Title: XP_025001583.1 – eukaryotic translation initiation factor 3 subunit G, Gallus gallus

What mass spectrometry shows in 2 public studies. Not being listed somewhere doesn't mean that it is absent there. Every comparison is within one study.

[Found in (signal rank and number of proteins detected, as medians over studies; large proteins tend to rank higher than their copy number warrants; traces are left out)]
• egg tooth [rank 430 of 1400 (1 study)]
• upper beak epithelium [rank 470 of 1500 (1 study)]
• DF-1 cells [rank 650 of 2800 (1 study)]
• DF-1 cells (Gallus gallus with Infectious bursal disease virus) [rank 700 of 2900 (1 study)]